**Mus musculus Rab35 Ras-related protein Rab-35 (entries 1 to 203 of 407)**

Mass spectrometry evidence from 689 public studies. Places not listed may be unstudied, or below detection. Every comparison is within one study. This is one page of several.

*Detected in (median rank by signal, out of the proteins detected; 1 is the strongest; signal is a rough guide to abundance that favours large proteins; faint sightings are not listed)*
  hippocampal neurons — rank 120 of 7300 (2 studies, 34 to 210)
  gonadal white adipocytes — rank 140 of 7600 (1 study)
  calvaria — rank 130 of 4600 (1 study)
  intestinal epithelial cells — rank 190 of 7300 (1 study)
  gonadal adipose tissue — rank 210 of 6400 (1 study)
  stomach — rank 240 of 7700 (3 studies, 160 to 760)
  large intestine — rank 260 of 7300 (1 study)
  forearm bone — rank 280 of 6400 (1 study)
  pelvis — rank 300 of 6100 (1 study)
  femur — rank 310 of 6200 (1 study)
  intestinal crypts — rank 310 of 3800 (2 studies, 34 to 590)
  tenocytes — rank 520 of 6200 (1 study)
  frontal cortex — rank 450 of 4000 (2 studies, 170 to 720)
  primary neurons — rank 690 of 9200 (1 study)
  cone photoreceptors — rank 260 of 1100 (1 study)
  glomeruli — rank 840 of 9700 (1 study)
  midbrain — rank 630 of 5100 (1 study)
  inhibitory forebrain neurons — rank 560 of 3800 (1 study)
  IMG microglial cells — rank 810 of 7700 (2 studies, 560 to 1100)
  AML12 cells — rank 740 of 5800 (2 studies, 58 to 1400)
  spinal cord macrophages — rank 950 of 8400 (1 study)
  prefrontal cortex — rank 800 of 5600 (4 studies, 550 to 1900)
  liver-recruited macrophages — rank 730 of 4600 (1 study)
  cerebellum — rank 740 of 4500 (10 studies, middle half 600 to 1200)
  adipose tissue — rank 900 of 6500 (1 study)
  cortical neurons — rank 780 of 4900 (9 studies, middle half 560 to 1600)
  somites — rank 980 of 7500 (1 study)
  gastric epithelial cells — rank 750 of 4400 (1 study)
  small cell lung cancer cells — rank 860 of 5700 (1 study)
  anterior presomitic mesoderm — rank 1000 of 7500 (1 study)
  hepatoma cells — rank 1100 of 8600 (1 study)
  kidney glomerulus — rank 1100 of 8800 (1 study)
  microglia — rank 920 of 5600 (10 studies, middle half 700 to 1400)
  activated B cells — rank 1100 of 7800 (2 studies, 990 to 1200)
  hypothalamus — rank 780 of 3900 (9 studies, middle half 700 to 1100)
  thoracic aorta — rank 1100 of 7900 (1 study)
  hippocampal graft (Homo sapiens with Mus musculus) — rank 1100 of 7600 (1 study)
  induced regulatory T cells — rank 780 of 3800 (1 study)
  posterior presomitic mesoderm — rank 1100 of 7400 (1 study)
  Hepa 1-6 cells — rank 1000 of 6100 (2 studies, 370 to 1700)
  brainstem — rank 930 of 5000 (2 studies, 610 to 1200)
  nucleus pulposus — rank 870 of 4300 (1 study)
  spleen — rank 1100 of 6600 (11 studies, middle half 450 to 2300)
  cortex — rank 780 of 3400 (4 studies, 460 to 1200)
  hippocampus — rank 860 of 4100 (45 studies, middle half 720 to 1200)
  brain — rank 900 of 4400 (45 studies, middle half 620 to 1400)
  glomerulus — rank 880 of 4200 (5 studies, 240 to 1600)
  nucleus accumbens — rank 570 of 1700 (4 studies, 110 to 1000)
  tendon — rank 770 of 3000 (2 studies, 500 to 1000)
  thalamus — rank 1000 of 5200 (2 studies, 930 to 1100)
  cerebral microvessels — rank 700 of 2300 (1 study)
  CD4+ T cells — rank 1200 of 6600 (8 studies, middle half 1100 to 2100)
  hematopoietic progenitor cells — rank 1200 of 6600 (1 study)
  retina — rank 1000 of 4500 (9 studies, middle half 800 to 1600)
  colon epithelium (Mus musculus with Citrobacter rodentium) — rank 1200 of 6300 (1 study)
  forebrain — rank 1300 of 7600 (1 study)
  cultured microglia — rank 1300 of 7000 (1 study)
  striatum — rank 1100 of 4900 (10 studies, middle half 900 to 1300)
  bone marrow-derived dendritic cells (Mus musculus with Murine coronavirus) — rank 780 of 2600 (1 study)
  cerebral cortex — rank 1000 of 4400 (16 studies, middle half 830 to 1300)
  γδT17 cells — rank 1200 of 6100 (1 study)
  pancreatic cancer organoids — rank 1100 of 5100 (1 study)
  bone marrow-derived dendritic cells — rank 840 of 2900 (2 studies, 840 to 850)
  neural retina — rank 1300 of 6200 (2 studies, 920 to 1600)
  brain endothelial cells — rank 1100 of 4300 (5 studies, 87 to 1600)
  Hoxb8-derived macrophages — rank 1200 of 5100 (2 studies, 1100 to 1300)
  sciatic nerve — rank 1200 of 5500 (6 studies, 840 to 1800)
  blood basophils — rank 1000 of 3700 (1 study)
  dorsal root ganglion — rank 1500 of 7900 (3 studies, 620 to 1700)
  glomerular endothelial cells — rank 1100 of 4000 (1 study)
  peritoneal macrophages — rank 1400 of 6800 (1 study)
  embryonic cerebral cortex — rank 1300 of 6200 (2 studies, 860 to 1800)
  Neuro-2a cells — rank 1500 of 7200 (2 studies, 1200 to 1800)
  forebrain excitatory neurons — rank 1200 of 4700 (1 study)
  bone marrow neutrophils — rank 1100 of 4000 (3 studies, 950 to 1500)
  Th2 cells — rank 1500 of 7200 (2 studies, 1200 to 1800)
  J774A.1 cells — rank 1400 of 5900 (1 study)
  embryo head — rank 1500 of 7400 (1 study)
  muscle-tendon junction — rank 1100 of 3400 (1 study)
  mesangial cells — rank 1100 of 3500 (1 study)
  MEF cells — rank 1300 of 5100 (1 study)
  reticulocytes — rank 820 of 2000 (1 study)
  bone marrow-derived macrophages — rank 1400 of 5600 (10 studies, middle half 1200 to 1500)
  olfactory bulb — rank 1300 of 5200 (2 studies, 920 to 1800)
  motor cortex — rank 860 of 2100 (1 study)
  muscle — rank 1100 of 3500 (1 study)
  peripheral nerve — rank 1000 of 2900 (1 study)
  leukemia stem cells — rank 1500 of 6100 (2 studies, 1300 to 1600)
  circle of Willis — rank 1200 of 4000 (1 study)
  lung adenocarcinoma cells — rank 1400 of 5500 (1 study)
  skeletal muscle — rank 1200 of 3600 (9 studies, middle half 1000 to 1900)
  liver sinusoidal endothelial cells — rank 1600 of 6500 (1 study)
  alveolar macrophages — rank 1200 of 4000 (1 study)
  KP-1 cells — rank 1200 of 3600 (1 study)
  C2C12 cells — rank 1500 of 6100 (2 studies, 770 to 2300)
  astrocytes — rank 1600 of 6800 (2 studies, 1000 to 2200)
  subcutaneous white adipose tissue — rank 1500 of 6100 (3 studies, 240 to 1900)
  lung — rank 1400 of 5000 (21 studies, middle half 780 to 1800)
  splenic red pulp macrophages — rank 1600 of 6400 (1 study)
  mIMCD-3 cells — rank 1400 of 5100 (2 studies, 890 to 1900)
  hippocampal CA pyramidal cell layer — rank 1200 of 3800 (1 study)
  synovial fluid — rank 890 of 2000 (1 study)
  paw skin — rank 1700 of 6900 (2 studies, 1300 to 2100)
  corpus callosum — rank 1500 of 5100 (2 studies, 950 to 2000)
  MutuDC cells — rank 1600 of 6400 (1 study)
  cultured hippocampal neurons — rank 1400 of 4400 (1 study)
  colon epithelial cells — rank 1400 of 4700 (5 studies, 990 to 2700)
  superior mesenteric artery — rank 1000 of 2400 (1 study)
  dentate gyrus granule cell layer — rank 1300 of 3700 (1 study)
  soleus muscle — rank 1400 of 4800 (5 studies, 500 to 2500)
  macrophages — rank 1600 of 5500 (2 studies, 1400 to 1700)
  embryonic fibroblasts — rank 1500 of 5300 (24 studies, middle half 1300 to 2000)
  bone marrow — rank 1400 of 4400 (4 studies, 180 to 1600)
  aortic root — rank 1100 of 2400 (1 study)
  cortical neurons (Mus musculus with West Nile virus) — rank 1500 of 4800 (1 study)
  preosteoclasts — rank 1600 of 5600 (1 study)
  lens fiber cells — rank 1000 of 2300 (1 study)
  kidney — rank 1600 of 5200 (22 studies, middle half 1000 to 1800)
  epididymal white adipose tissue — rank 1600 of 5500 (4 studies, 1400 to 1900)
  subcutaneous adipose tissue — rank 1700 of 6200 (2 studies, 1200 to 2300)
  bone marrow monocytes — rank 1400 of 4100 (1 study)
  ventral tegmental area — rank 1300 of 3200 (1 study)
  dentate gyrus — rank 1400 of 3800 (2 studies, 1300 to 1500)
  kidney tubules — rank 1800 of 6100 (2 studies, 1600 to 2000)
  immortalized bone marrow-derived macrophages — rank 1600 of 5100 (3 studies, 1500 to 2800)
  spinal cord stem cell cultures — rank 1600 of 4900 (1 study)
  visceral adipose tissue — rank 1800 of 6300 (2 studies, 1200 to 2500)
  cortico-hippocampal neurons — rank 1400 of 3800 (1 study)
  CD8+ T cells — rank 1800 of 6500 (14 studies, middle half 1400 to 2300)
  morula — rank 1500 of 4300 (2 studies, 65 to 3000)
  heart — rank 1500 of 4200 (23 studies, middle half 1200 to 2000)
  mast cells — rank 1900 of 6600 (1 study)
  brown adipose tissue — rank 1600 of 4500 (10 studies, middle half 1300 to 1800)
  spinal cord — rank 1300 of 3300 (5 studies, 1000 to 1500)
  medial prefrontal cortex — rank 1100 of 2400 (1 study)
  natural killer cells — rank 1600 of 4600 (2 studies, 1300 to 1800)
  blood myeloid cells — rank 1800 of 6000 (1 study)
  hepatocytes — rank 1900 of 6600 (3 studies, 1400 to 2000)
  LLC cells — rank 1800 of 5500 (1 study)
  GT1-7 cells — rank 1500 of 3700 (1 study)
  dorsal root ganglion macrophages — rank 1000 of 1900 (1 study)
  cecal submucosal edema — rank 1100 of 2100 (1 study)
  Hoxb8-derived neutrophils — rank 1500 of 3900 (1 study)
  activated splenocytes — rank 1700 of 5000 (1 study)
  ventral mesencephalon — rank 930 of 1500 (1 study)
  lung tumor — rank 1700 of 5000 (2 studies, 1600 to 1800)
  B16 cells — rank 1800 of 5600 (1 study)
  intestine — rank 2100 of 7600 (3 studies, 210 to 2500)
  heart left ventricle — rank 1600 of 4200 (5 studies, 610 to 2800)
  T-cell blasts — rank 1600 of 4100 (1 study)
  peritoneal mast cells — rank 1700 of 4700 (1 study)
  thymus — rank 2200 of 7800 (3 studies, 1500 to 2500)
  MH22a cells — rank 2000 of 6300 (1 study)
  BV-2 cells — rank 2000 of 6200 (3 studies, 740 to 2000)
  mixed forebrain culture — rank 1500 of 3300 (1 study)
  RIL-175 cells — rank 1100 of 1900 (1 study)
  medial forebrain bundle — rank 980 of 1500 (1 study)
  pancreatic islets — rank 2200 of 7200 (4 studies, 1800 to 2600)
  B cells — rank 2000 of 6000 (3 studies, 1800 to 4100)
  fibroblasts — rank 2100 of 6400 (2 studies, 1600 to 2500)
  cortical astrocytes — rank 2100 of 6500 (1 study)
  C2C12 myotubes — rank 1600 of 3800 (3 studies, 880 to 2000)
  gastrocnemius muscle — rank 1600 of 3800 (4 studies, 320 to 2000)
  neuroblastoma tumor — rank 2400 of 8200 (2 studies, 1800 to 3000)
  T cells — rank 2000 of 6100 (3 studies, 2000 to 2100)
  cardiomyocytes — rank 2000 of 5800 (2 studies, 1300 to 2600)
  cardiac endothelial cells — rank 1200 of 2100 (1 study)
  Y1 cells — rank 1500 of 3400 (1 study)
  colon — rank 1900 of 4800 (7 studies, 1200 to 2700)
  cytotoxic T cells — rank 2200 of 6600 (5 studies, 1600 to 2700)
  bone marrow inflammatory monocytes — rank 2200 of 6700 (1 study)
  submandibular gland — rank 1700 of 3900 (1 study)
  pancreatic cancer cells — rank 2300 of 7100 (1 study)
  spleen B cells — rank 2100 of 5900 (2 studies, 1700 to 2500)
  3T3-L1 adipocytes — rank 1300 of 2200 (1 study)
  lens — rank 1600 of 3100 (2 studies, 1100 to 2000)
  lymph node T cells — rank 2400 of 7000 (1 study)
  pluripotent stem cells — rank 2400 of 7000 (1 study)
  osteoclasts — rank 1700 of 3400 (1 study)
  lung tumor-derived cells — rank 1300 of 2000 (1 study)
  naive CD8+ T cells — rank 2000 of 4700 (2 studies, 1400 to 2600)
  small intestine — rank 2200 of 6000 (2 studies, 1200 to 3200)
  neural stem cells — rank 1800 of 4000 (3 studies, 1300 to 2100)
  BMA3.1A7 cells — rank 2200 of 5500 (1 study)
  lung neutrophils — rank 1900 of 4000 (2 studies, 1600 to 2100)
  Pfa1 cells — rank 1900 of 4100 (1 study)
  liver endothelial cells — rank 1900 of 4100 (1 study)
  KPK cells — rank 1800 of 3700 (1 study)
  N9 microglia — rank 2400 of 6300 (1 study)
  CLU177 cells — rank 1900 of 4100 (1 study)
  peritoneal exudate cells — rank 2100 of 4700 (1 study)
  tail tendon — rank 1400 of 2300 (1 study)
  liver — rank 2200 of 5400 (57 studies, middle half 1400 to 2800)
  blood progenitor cells — rank 2800 of 8300 (1 study)
  small intestine epithelium — rank 2000 of 4200 (2 studies, 1800 to 2200)
  full-grown oocytes — rank 2000 of 4200 (1 study)
  jejunum — rank 2300 of 5400 (3 studies, 1800 to 3200)
  RAW264.7 cells — rank 2200 of 5100 (4 studies, 1900 to 2800)
  bEnd.3 cells — rank 2300 of 5300 (2 studies, 2000 to 2600)
  calvarial osteoblasts — rank 2200 of 4800 (1 study)
  cortical thymic epithelial cells — rank 1700 of 2900 (1 study)
  cortical cultures (Mus musculus with Human alphaherpesvirus 1) — rank 2000 of 4100 (1 study)
  Paneth cells — rank 2100 of 4600 (1 study)